**GTF3C3 General transcription factor 3C polypeptide 3, Homo sapiens [Q9Y5Q9] (entries 1 to 286 of 572)**

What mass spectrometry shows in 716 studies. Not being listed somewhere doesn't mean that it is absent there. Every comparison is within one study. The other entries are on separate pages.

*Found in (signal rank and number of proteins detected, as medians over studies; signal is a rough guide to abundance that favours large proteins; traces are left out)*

• iPSC-derived neural cells; no. 1200 of 8300 (1 study)
• NALM-6 cells; no. 1200 of 8100 (1 study)
• CHP-212 cells; no. 600 of 1900 (1 study)
• VM-Cub-1 cells; no. 680 of 2400 (1 study)
• embryoid bodies; no. 1200 of 7200 (1 study)
• KBM-7 cells; no. 1300 of 7500 (1 study)
• Flp-In T-REx 293 cells; no. 1300 of 8300 (1 study)
• D283 Med cells; no. 1500 of 9600 (1 study)
• iPSC-derived dopaminergic neurons; no. 1400 of 8800 (1 study)
• hESC-derived organoids; no. 1300 of 7200 (1 study)
• cultured breast cell line; no. 1300 of 6900 (1 study)
• TIG-3 cells; no. 1300 of 6700 (1 study)
• 1411H cells; no. 740 of 2100 (1 study)
• 293T cells (Homo sapiens with Severe acute respiratory syndrome coronavirus 2); no. 1500 of 7600 (1 study)
• A549 cells (Homo sapiens with Human adenovirus C serotype 5); no. 1300 of 5600 (1 study)
• Huh7 cells (Homo sapiens with Severe acute respiratory syndrome coronavirus 2); no. 1600 of 7600 (1 study)
• A549 cells (Homo sapiens with Simian adenovirus Y25 with Severe acute respiratory syndrome coronavirus 2); no. 1500 of 6400 (1 study)
• SaOS-2 cells; no. 1600 of 7000 (1 study)
• neural stem cells; no. 1700 of 8400 (2 studies, 1600 to 1900)
• SK-MEL-2 cells; no. 1500 of 6600 (1 study)
• SW1710 cells; no. 960 of 2500 (1 study)
• iPSC-derived midbrain progenitor cells; no. 1600 of 6700 (1 study)
• HBLAK cells; no. 960 of 2400 (1 study)
• EGI-1 cells; no. 1500 of 5800 (1 study)
• embryonic stem cells; no. 1600 of 7100 (6 studies, 1100 to 3000)
• medulloblastoma tumor; no. 1800 of 8300 (1 study)
• SK-MEL-239 cells; no. 1400 of 4700 (1 study)
• KYSE-270 cells; no. 1900 of 8300 (1 study)
• iPSC-derived neuronal cells; no. 1800 of 7600 (1 study)
• Flp-In 293 cells; no. 1800 of 7700 (1 study)
• MEL202 R625G-DEG cells; no. 1900 of 7900 (1 study)
• A673 cells; no. 1600 of 5900 (2 studies, 1600 to 1700)
• mammary xenograft tumor (Homo sapiens with Mus musculus); no. 1900 of 8100 (1 study)
• hematopoietic stem cells; no. 1300 of 3500 (1 study)
• iPSC-derived cardiac cells; no. 1800 of 6800 (1 study)
• GP2d cells; no. 1700 of 6200 (1 study)
• A549 cells (Homo sapiens with Severe acute respiratory syndrome coronavirus 2); no. 1600 of 5500 (2 studies)
• trophectoderm-like cells; no. 2000 of 8600 (1 study)
• H441 cells; no. 2000 of 7700 (2 studies, 1400 to 2500)
• HT-1080 cells; no. 2100 of 8500 (2 studies, 1900 to 2300)
• naive pluripotent stem cells; no. 1500 of 4300 (1 study)
• SU.86.86 cells; no. 2000 of 7900 (1 study)
• induced pluripotent stem cells; no. 2000 of 7500 (16 studies, middle half 1800 to 2500)
• stem cell-derived cerebral organoids; no. 1700 of 5600 (1 study)
• SNU-423 cells; no. 1900 of 6600 (1 study)
• Hep3B2.1-7 cells; no. 1900 of 6600 (1 study)
• BT-20 cells; no. 2100 of 8100 (1 study)
• SK-N-BE(2) cells; no. 1900 of 6600 (2 studies, 1500 to 2300)
• medulloblastoma; no. 2100 of 7700 (2 studies, 1800 to 2400)
• melanoma cells; no. 2100 of 7400 (1 study)
• MFM223 and MDA-MB-231 cells; no. 2000 of 6900 (1 study)
• cervical squamous cell carcinoma cells; no. 2000 of 6300 (1 study)
• NBL-S cells; no. 1500 of 3900 (1 study)
• HAP1 cells; no. 2100 of 7100 (11 studies, middle half 1500 to 2600)
• 293T cells; no. 1800 of 5400 (2 studies, 1500 to 2100)
• BE(2)-C cells; no. 1900 of 5400 (2 studies, 1800 to 2000)
• RD cells; no. 2200 of 7700 (2 studies, 2000 to 2500)
• RKO cells; no. 1900 of 5600 (8 studies, middle half 1700 to 2300)
• Ewing sarcoma xenograft tumors (Homo sapiens with Mus musculus); no. 1900 of 5600 (1 study)
• VL-17A cells; no. 2000 of 6100 (1 study)
• KM12L4a cells; no. 1900 of 5600 (1 study)
• Huh7 cells (Homo sapiens with MERS coronavirus); no. 2100 of 6900 (1 study)
• NCI-H1568 cells; no. 2200 of 7200 (1 study)
• N/TERT-1 keratinocytes; no. 2200 of 6900 (1 study)
• low-grade serous ovarian cancer cells; no. 1500 of 3400 (1 study)
• iPS cells; no. 1600 of 3800 (4 studies, 1500 to 2600)
• K029A cells; no. 2100 of 6600 (1 study)
• TEX cells; no. 2200 of 6800 (1 study)
• SH-SY5Y cells; no. 2300 of 7500 (13 studies, middle half 1900 to 2600)
• BT-474 cells; no. 2400 of 8000 (2 studies, 2200 to 2600)
• AML blasts; no. 2000 of 5800 (2 studies, 1300 to 2800)
• COR-L24 cells; no. 2500 of 8500 (1 study)
• kidney organoids; no. 1700 of 3800 (2 studies, 1000 to 2300)
• HEK293 cells; no. 2200 of 6600 (39 studies, middle half 1900 to 2400)
• LS180 cells; no. 2800 of 11000 (1 study)
• MIA PaCa-2 cells; no. 2100 of 6100 (7 studies, 1700 to 3000)
• U1 cells (Homo sapiens with Human immunodeficiency virus 1); no. 2200 of 6400 (1 study)
• iPSC-derived neurons; no. 2200 of 6800 (6 studies, 1900 to 4200)
• H460 cells; no. 2200 of 6500 (1 study)
• MCF7 and T47D cells; no. 2400 of 7400 (1 study)
• GSC456 glioblastoma stem cells; no. 2300 of 7000 (1 study)
• Calu-3 cells; no. 2400 of 7400 (2 studies, 1600 to 3100)
• lymphoma cell lines; no. 2600 of 9100 (1 study)
• A549 cells (Homo sapiens with Influenza A virus); no. 2300 of 7100 (4 studies, 1400 to 2900)
• SK-N-BE(2) cells (Homo sapiens with Human alphaherpesvirus 3); no. 2100 of 5600 (1 study)
• A549 cells (Homo sapiens with Influenza B virus); no. 2000 of 5300 (1 study)
• lentoid bodies; no. 2600 of 8700 (1 study)
• MAST109 cells; no. 2600 of 8700 (1 study)
• HEK293 Flp-In cells; no. 2600 of 8400 (1 study)
• SKOV3-IP1 cells; no. 2200 of 6300 (1 study)
• ARPE-19 cells; no. 2600 of 8300 (1 study)
• OE33 cells; no. 2100 of 5500 (1 study)
• blastocyst; no. 2200 of 5800 (1 study)
• A2780 cells; no. 2500 of 7600 (2 studies, 2300 to 2700)
• hTERT RPE-1 cells; no. 2400 of 7100 (3 studies, 1900 to 3800)
• OCI-Ly1 cells; no. 2500 of 7900 (1 study)
• iPSC-derived cardiomyocytes; no. 2300 of 6500 (3 studies, 2300 to 4100)
• 22Rv1 cells; no. 2200 of 6000 (5 studies, 2000 to 2600)
• PSN1 cells; no. 2700 of 8900 (1 study)
• MCF-7 cells; no. 2300 of 6400 (21 studies, middle half 1500 to 2700)
• foreskin fibroblasts; no. 2500 of 7200 (1 study)
• CD8+ T cells; no. 1600 of 2900 (1 study)
• RH36 cells; no. 1900 of 4300 (1 study)
• skin; no. 2100 of 5300 (2 studies, 1200 to 3100)
• HEL cells; no. 2200 of 5500 (1 study)
• NB1 cells; no. 2700 of 8300 (2 studies, 2400 to 3000)
• NT2-D1 cells; no. 2000 of 4800 (1 study)
• NCI-H929 cells; no. 2700 of 8500 (1 study)
• HEK293T cells; no. 2200 of 5600 (38 studies, middle half 1700 to 2500)
• 451Lu cells; no. 1900 of 4000 (1 study)
• SK-MEL-28 cells; no. 3100 of 11000 (1 study)
• ChiPS4 cells; no. 1800 of 3900 (1 study)
• TT cells; no. 2700 of 8100 (1 study)
• pluripotent stem cells; no. 2200 of 5600 (1 study)
• HepAD38 cells; no. 2000 of 4400 (1 study)
• JeKo-1 cells; no. 2200 of 5500 (1 study)
• SW480 and SW620 cells; no. 1800 of 3700 (1 study)
• A549 cells; no. 2400 of 6500 (23 studies, middle half 1900 to 2800)
• OPM-2 cells; no. 2700 of 8100 (1 study)
• U2OS cells; no. 2400 of 6500 (14 studies, middle half 1900 to 2700)
• mesangial cells; no. 2500 of 6800 (1 study)
• neural progenitor cells; no. 2600 of 7300 (3 studies, 2200 to 2700)
• iPSC-derived retinal pigment epithelium; no. 2600 of 7600 (1 study)
• SK-N-BE(2)-C cells; no. 2100 of 4700 (1 study)
• Huh7 cells (Homo sapiens with SARS coronavirus); no. 2400 of 6500 (1 study)
• HepG2 cells; no. 2400 of 6200 (19 studies, middle half 2200 to 2700)
• H1299 cells; no. 2700 of 7500 (2 studies, 1400 to 3900)
• MRC-5 cells; no. 1800 of 3500 (1 study)
• HCT-15 cells; no. 2400 of 5900 (2 studies, 1800 to 2900)
• cancer cell lines; no. 2600 of 6900 (2 studies, 1900 to 3200)
• Mast97 cells; no. 2900 of 8700 (1 study)
• JJN-3 cells; no. 2800 of 8400 (1 study)
• pancreatic cancer cells; no. 2500 of 6300 (3 studies, 1800 to 3500)
• T-REx-293 cells; no. 2600 of 7100 (2 studies)
• SW1990 cells; no. 2600 of 7000 (1 study)
• UM-UC-3 cells; no. 2000 of 4100 (2 studies, 1200 to 2800)
• DKFZ-BT40 cells; no. 2300 of 5600 (1 study)
• KM12C cells; no. 2600 of 6800 (1 study)
• SNU-C5 cells (Homo sapiens with Escherichia coli); no. 3000 of 9100 (1 study)
• LNCaP AI cells; no. 2600 of 6700 (1 study)
• U937 cells; no. 2300 of 5400 (6 studies, 1500 to 3300)
• HMC3 cells; no. 2800 of 8100 (2 studies, 2700 to 3000)
• T-ALL cells; no. 2200 of 4800 (2 studies, 990 to 3400)
• Ishikawa cells; no. 2600 of 6800 (1 study)
• cultured cancer cells; no. 2900 of 8300 (1 study)
• DKFZ-BT66 cells; no. 2400 of 5700 (1 study)
• DU145 cells; no. 2500 of 6200 (2 studies, 2100 to 2900)
• HLE-B3 cells; no. 2200 of 4600 (1 study)
• Caco-2 cells; no. 2500 of 6000 (4 studies, 600 to 3700)
• KM12 cells; no. 2300 of 5500 (2 studies, 1700 to 3000)
• RT-112 cells; no. 1600 of 2600 (1 study)
• LS1034 cells; no. 2800 of 7900 (1 study)
• KCNR cells; no. 3000 of 8700 (1 study)
• QBI-293 cells; no. 2700 of 7000 (1 study)
• LS174T cells; no. 2500 of 6000 (1 study)
• Jurkat cells; no. 2600 of 6500 (14 studies, middle half 2200 to 2800)
• NLF cells; no. 1900 of 3600 (1 study)
• H9 embryonic stem cells; no. 2200 of 4600 (1 study)
• HD-MB03 cells; no. 2100 of 4300 (2 studies, 2000 to 2200)
• SNU-C5 cells; no. 2900 of 8000 (1 study)
• SNU-387 cells; no. 2600 of 6300 (2 studies, 1300 to 3800)
• midbrain organoids; no. 2600 of 6300 (1 study)
• CD4+ T cells; no. 2800 of 7700 (2 studies, 2500 to 3200)
• differentiated neural progenitor cells; no. 2500 of 5900 (1 study)
• MKL-1 cells (Homo sapiens with Merkel cell polyomavirus); no. 2000 of 3900 (1 study)
• SW480 cells; no. 2800 of 7400 (6 studies, 1500 to 3500)
• HaCaT cells (Homo sapiens with Human alphaherpesvirus 1); no. 2500 of 5800 (1 study)
• NCI-H660 cells; no. 3200 of 9500 (1 study)
• LP-1 cells; no. 3000 of 8100 (1 study)
• MNT-1 cells; no. 2500 of 5800 (2 studies, 1700 to 3400)
• OVCAR-3 cells; no. 3100 of 8700 (2 studies, 3100 to 3200)
• DLD-1 cells; no. 2700 of 6600 (5 studies, 1400 to 3500)
• MCF7-TR cells; no. 1900 of 3100 (1 study)
• A375R cells; no. 2500 of 5600 (1 study)
• Huh7 cells; no. 2900 of 7400 (9 studies, middle half 2200 to 3400)
• Calu-3 cells (Homo sapiens with Severe acute respiratory syndrome coronavirus 2); no. 2900 of 7400 (3 studies, 1900 to 3000)
• 92-1 cells; no. 1800 of 2900 (1 study)
• 1321N1 cells; no. 3500 of 11000 (1 study)
• UPMD2 cells; no. 1900 of 3200 (1 study)
• prostate cancer cells; no. 2900 of 7100 (3 studies, 1300 to 3200)
• dermal fibroblasts; no. 2700 of 6100 (2 studies, 1900 to 3400)
• HaCaT cells; no. 2900 of 7100 (4 studies, 2500 to 3200)
• 1BR3-hTERT cells; no. 2900 of 7400 (1 study)
• T24 cells; no. 3000 of 7700 (2 studies, 2300 to 3700)
• cortical organoids; no. 2400 of 4800 (1 study)
• HL-60 cells; no. 2600 of 5700 (3 studies, 1200 to 3200)
• giant cell tumor of bone cells; no. 2900 of 7000 (1 study)
• HCT116 cells; no. 2600 of 6000 (23 studies, middle half 2300 to 3000)
• KARPAS-45 cells; no. 2000 of 3400 (1 study)
• osteosarcoma cells; no. 2900 of 7100 (1 study)
• HCCLM3 cells; no. 2600 of 5800 (1 study)
• induced neurons; no. 3000 of 7600 (3 studies, 2600 to 3200)
• dermal microvascular endothelial cells; no. 2800 of 6700 (2 studies, 2600 to 3100)
• A431 cells; no. 3100 of 8000 (2 studies, 1800 to 4400)
• U-87 MG cells; no. 3100 of 7900 (2 studies, 2900 to 3200)
• urothelial tumor cells; no. 2100 of 3700 (1 study)
• cerebral organoids; no. 2900 of 6800 (5 studies, 2600 to 3300)
• HPAC cells; no. 2700 of 6100 (1 study)
• retinal pigment epithelium; no. 2900 of 7100 (1 study)
• THP-1 cells; no. 2700 of 6100 (10 studies, middle half 1800 to 3100)
• IMR-32 cells; no. 2000 of 3200 (1 study)
• T2 cells; no. 2400 of 4700 (1 study)
• colorectal tumor; no. 3200 of 8000 (2 studies, 2900 to 3400)
• ovarian clear cell carcinoma cells; no. 2800 of 6100 (1 study)
• organotypic epidermis; no. 2900 of 6700 (1 study)
• teratoma; no. 2100 of 3400 (1 study)
• A375 cells; no. 2700 of 6000 (13 studies, middle half 2300 to 2900)
• WM239A cells; no. 3000 of 7200 (1 study)
• SW620 cells; no. 2900 of 6700 (4 studies, 1500 to 3200)
• MO3.13 cells; no. 2000 of 3200 (1 study)
• AML cells; no. 2700 of 5700 (3 studies, 2000 to 3100)
• colon organoids; no. 3100 of 7500 (1 study)
• HPB-ALL cells; no. 2000 of 3200 (1 study)
• Merkel cell carcinoma xenograft tumor (Homo sapiens with Mus musculus); no. 3700 of 11000 (1 study)
• gastric cancer cell lines; no. 3100 of 7500 (1 study)
• iPSC-derived microglia; no. 3000 of 6700 (2 studies, 2600 to 3300)
• HEL92.1.7 cells; no. 2800 of 5800 (1 study)
• LOUCY cells; no. 2200 of 3600 (1 study)
• CCRF-CEM cells; no. 2200 of 3600 (1 study)
• fibroblasts (Homo sapiens with human cytomegalovirus); no. 3000 of 6600 (1 study)
• PeTa cells; no. 2200 of 3700 (1 study)
• MD55A3 cells; no. 3200 of 7700 (1 study)
• SF188 cells; no. 1900 of 2800 (1 study)
• PNT1A cells; no. 2700 of 5300 (1 study)
• peripheral blood leukemia cells; no. 2800 of 5600 (3 studies, 2700 to 2900)
• iPSC-derived podocytes; no. 2200 of 3400 (1 study)
• fibroblasts (Homo sapiens with Human betaherpesvirus 5); no. 3100 of 6900 (1 study)
• Hs 578T cells; no. 2800 of 5600 (2 studies, 2100 to 3500)
• WaGa cells (Homo sapiens with Merkel cell polyomavirus); no. 2400 of 4200 (1 study)
• K562 cells; no. 3100 of 6900 (16 studies, middle half 2000 to 3500)
• CuFi-5 cells; no. 2300 of 3700 (1 study)
• KM12SM cells; no. 3000 of 6700 (1 study)
• MDA-MB-468 cells; no. 3500 of 8800 (2 studies, 2700 to 4200)
• stem cell-derived islets; no. 2600 of 4700 (1 study)
• peripheral blood AML blasts; no. 2800 of 5500 (1 study)
• AGS cells; no. 2700 of 5300 (3 studies, 2000 to 3900)
• cholangiocytes; no. 3200 of 7500 (1 study)
• SW1463 cells; no. 3500 of 8600 (1 study)
• peripheral blood mononuclear cells; no. 2900 of 5900 (3 studies, 2900 to 3900)
• A549-hACE2 cells; no. 3100 of 6700 (1 study)
• MOLT-4 cells; no. 2800 of 5600 (2 studies, 2400 to 3200)
• HFFF-TERT fibroblasts (Homo sapiens with Human betaherpesvirus 5); no. 3100 of 7000 (2 studies, 2800 to 3500)
• A549-hACE2 cells (Homo sapiens with Severe acute respiratory syndrome coronavirus 2); no. 3100 of 6700 (1 study)
• LNCaP cells; no. 3000 of 6300 (5 studies, 1900 to 3800)
• HT-29 cells; no. 3400 of 8300 (4 studies, 1300 to 3700)
• MOLM-13 cells; no. 3300 of 7600 (2 studies, 2900 to 3600)
• A549-ACE2 cells (Homo sapiens with Severe acute respiratory syndrome coronavirus 2); no. 2900 of 5700 (3 studies, 2700 to 3500)
• iPSC-derived cardiomyocyte differentiation culture; no. 2500 of 4400 (1 study)
• placenta barrier model; no. 3200 of 7000 (1 study)
• RC-K8 cells; no. 3400 of 7800 (1 study)
• CD34+ hematopoietic stem/progenitor cells; no. 3200 of 7000 (1 study)
• iPSC-derived astrocytes; no. 3200 of 6800 (2 studies, 3100 to 3200)
• proximal tubular epithelial cells; no. 3000 of 6400 (1 study)
• neuroblastoma cells; no. 2400 of 3800 (1 study)
• MM6 cells; no. 3000 of 5900 (1 study)
• RPMI-8226 cells; no. 3000 of 6200 (2 studies, 2700 to 3400)
• Panc 10.05 cells; no. 2800 of 5500 (1 study)
• HFFF-TERT fibroblasts (Homo sapiens with human cytomegalovirus); no. 2900 of 5800 (1 study)
• A549-ACE2 cells; no. 2900 of 5700 (3 studies, 2500 to 3400)
• MCF10A cells; no. 3300 of 7300 (4 studies, 2800 to 3500)
• SIG-M5 cells; no. 2900 of 5800 (1 study)
• BeWo b30 cells; no. 2300 of 3400 (1 study)
• HUVEC-CS cells; no. 3000 of 5900 (1 study)
• THP-1 macrophages (Homo sapiens with Vaccinia virus); no. 3300 of 7200 (1 study)
• UPMM3 cells; no. 2200 of 3200 (1 study)
• skin tumor; no. 3100 of 6500 (1 study)
• VCaP cells; no. 3100 of 6300 (2 studies, 2600 to 3600)
• urothelial tumoroids; no. 2400 of 3800 (1 study)
• P12-ICHIKAWA cells; no. 2300 of 3300 (1 study)
• telencephalic organoids; no. 3000 of 5900 (1 study)
• HSC-6 cells; no. 2200 of 3200 (1 study)
• ML-2 cells; no. 3000 of 5800 (1 study)
• bone marrow mesenchymal stem cells; no. 3300 of 7100 (1 study)
• OV81.2 cells; no. 3400 of 7200 (1 study)
• exocrine pancreas; no. 3000 of 5800 (2 studies, 2000 to 4000)
• SK-OV-3 cells; no. 2800 of 4800 (1 study)
• DAOY cells; no. 3100 of 5900 (2 studies, 2900 to 3200)
• Caco-2 cells (Homo sapiens with Severe acute respiratory syndrome coronavirus 2); no. 2900 of 5200 (3 studies, 2000 to 3300)
• breast; no. 3100 of 5900 (1 study)
• acute myeloid leukemia cells; no. 2600 of 4300 (1 study)
• OCI-AML3 cells; no. 2900 of 5200 (2 studies, 2600 to 3200)
• MelJuSo cells; no. 3300 of 6700 (1 study)
• AMO-1 cells; no. 2900 of 5300 (1 study)
• SEM cells; no. 3600 of 8100 (1 study)
• LM3 cells; no. 2900 of 5300 (1 study)
• CD34+ bone marrow cells; no. 2600 of 4100 (1 study)